Ribosome biogenesis protein BOP1 homolog (BOP1), Arabidopsis thaliana [F4IH25]

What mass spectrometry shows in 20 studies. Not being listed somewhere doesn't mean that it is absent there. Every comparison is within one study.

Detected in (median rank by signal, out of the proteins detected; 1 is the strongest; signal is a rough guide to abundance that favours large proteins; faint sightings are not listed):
embryo — no. 1100 of 1900 (1 study)
mature pollen — no. 1900 of 3700 (1 study)
cell suspension culture — no. 2200 of 4800 (1 study)
seedling — no. 2500 of 5800 (5 studies, 1800 to 4700)
root — no. 3200 of 7100 (4 studies, 2300 to 3300)

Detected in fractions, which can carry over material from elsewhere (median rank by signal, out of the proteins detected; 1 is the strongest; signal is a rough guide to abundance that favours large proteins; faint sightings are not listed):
inflorescence, nuclei-enriched extract — no. 400 of 3200 (1 study)
cultured cells, clathrin-coated vesicles — no. 510 of 3400 (1 study)
cell suspension culture, soluble fraction — no. 1300 of 6000 (1 study)
root, plasma membrane — no. 1400 of 4800 (1 study)

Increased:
Arabidopsis thaliana suspension cell cultures | phosphate vs phosphate-starved | 1.9-fold (n=4)
Arabidopsis thaliana suspension cell cultures | phosphite vs phosphate-starved | 1.6-fold (n=4)
seeds of Arabidopsis thaliana accession Col-0 | imbibed (48 h) vs after-ripened seeds, monosomal fraction | 8.4-fold (n=3)
seeds of Arabidopsis thaliana accession Col-0 | imbibed (48 h) vs freshly harvested seeds, polysomal fraction | 7.6-fold (n=3)
shoots of Arabidopsis thaliana seedlings | 48 h phosphate resupply vs continued phosphate starvation | 4.4-fold (n=4)

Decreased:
seeds of Arabidopsis thaliana accession Cvi-0 vs seeds of Arabidopsis thaliana accession Col-0 | Cvi-0 vs Col-0, imbibed seeds, polysomal fraction | 2.4-fold (n=3)
Arabidopsis thaliana cell suspension cultures | light-grown vs dark-grown | 2.3-fold (n=4)
Arabidopsis thaliana Col-0 plants | nitrogen starvation vs control with nitrogen | 8.9-fold (n=4)
Arabidopsis thaliana plants | nitrogen starvation vs control with nitrogen, in atg5 knockout | 9.4-fold (n=4)
Arabidopsis thaliana plants | nitrogen starvation vs control with nitrogen, in atg7 knockout | 8.2-fold (n=4)

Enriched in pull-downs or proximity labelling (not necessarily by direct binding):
anti-FLAG immunoprecipitates from crosslinked nuclei of Arabidopsis thaliana seedlings | VRN1-FLAG line #24 IP vs IP in wild type without the transgene | 7-fold (n=2)
anti-FLAG immunoprecipitates from crosslinked nuclei of Arabidopsis thaliana seedlings | VRN1-FLAG line #37 IP vs IP in wild type without the transgene | 12-fold (n=2)